## Homo sapiens Matrix extracellular phosphoglycoprotein (MEPE)

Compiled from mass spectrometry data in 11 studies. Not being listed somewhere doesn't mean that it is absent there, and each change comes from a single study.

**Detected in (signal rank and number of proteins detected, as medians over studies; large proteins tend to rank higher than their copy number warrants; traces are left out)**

jaw bone | #34 of 190 (1 study)
pelvis bone marrow | #320 of 5500 (1 study)
pelvis | #430 of 5400 (1 study)
vertebra | #660 of 5700 (1 study)
vertebra bone marrow | #1100 of 5400 (1 study)
skull | #1100 of 4200 (2 studies, 960 to 1200)
skull bone marrow | #1200 of 4300 (1 study)
urine | #780 of 1300 (2 studies, 670 to 880)
hCMEC/D3 cells | #2100 of 3200 (1 study)

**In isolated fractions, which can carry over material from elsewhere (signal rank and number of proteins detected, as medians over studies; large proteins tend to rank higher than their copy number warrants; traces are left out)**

osteochondral explant culture medium, culture medium | #110 of 450 (1 study)
blood plasma, depleted of abundant proteins | #560 of 2000 (2 studies, 240 to 880)

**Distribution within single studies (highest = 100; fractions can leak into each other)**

pelvis 100, vertebra 68, skull 43

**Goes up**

urine of adult people | CKD stage 3 vs healthy controls | 2.5x (n=6)
urine of adult people | CKD stage 5 vs healthy controls | 2.7x (n=6)
decalcified lumbar vertebral cancellous bone from human cadavers | osteoblastic vs osteolytic prostate cancer bone metastasis | 2.3x (n=14)

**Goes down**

high-abundance-protein-depleted serum from adult humans | COVID-19 patients vs healthy controls | 1.3x (n=7)

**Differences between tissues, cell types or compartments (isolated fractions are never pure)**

Homo sapiens | skull vs pelvis | 2.1x lower (n=15)